**PF3D7_0914200 Phospholipid or glycerol acyltransferase, putative, Plasmodium falciparum**

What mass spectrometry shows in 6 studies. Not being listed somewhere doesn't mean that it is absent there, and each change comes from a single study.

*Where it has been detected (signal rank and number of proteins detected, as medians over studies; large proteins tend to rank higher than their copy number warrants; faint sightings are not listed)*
* gametocytes — rank 300 of 4300 (1 study)
* cultured cells (Plasmodium falciparum with Homo sapiens) — rank 540 of 2500 (1 study)
* stage V gametocytes — rank 520 of 2300 (1 study)
* asexual blood stage (Plasmodium falciparum with Homo sapiens) — rank 1100 of 5900 (1 study)
* cultured cells — rank 1000 of 3800 (2 studies, 970 to 1100)

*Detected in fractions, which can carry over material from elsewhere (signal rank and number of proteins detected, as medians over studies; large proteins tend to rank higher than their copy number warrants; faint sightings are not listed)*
* gametocytes, 25-35% sucrose fraction — rank 190 of 1600 (1 study)
* gametocytes, 35-45% sucrose fraction — rank 210 of 1700 (1 study)
* gametocytes, 45-60% sucrose fraction — rank 240 of 1700 (1 study)